## Small molecules identified in raw pork shoulder (Sus scrofa)

Raw pork shoulder roast, mostly skeletal muscle with some fat, was extracted and profiled by untargeted liquid chromatography with tandem mass spectrometry. Compounds were named by matching fragmentation spectra to public libraries, within a survey of foods.

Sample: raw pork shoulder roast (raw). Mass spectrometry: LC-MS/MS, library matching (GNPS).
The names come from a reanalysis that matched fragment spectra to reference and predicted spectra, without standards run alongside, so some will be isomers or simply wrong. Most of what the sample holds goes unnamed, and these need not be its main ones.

* Carnosine
* Glycerophosphocholine
* Tryptophan
* Tyrosine

Carnosine is a characteristic dipeptide of skeletal muscle, and glycerophosphocholine is a common choline metabolite in animal tissues. The list is short because spectral library matching names only a minority of detected compounds.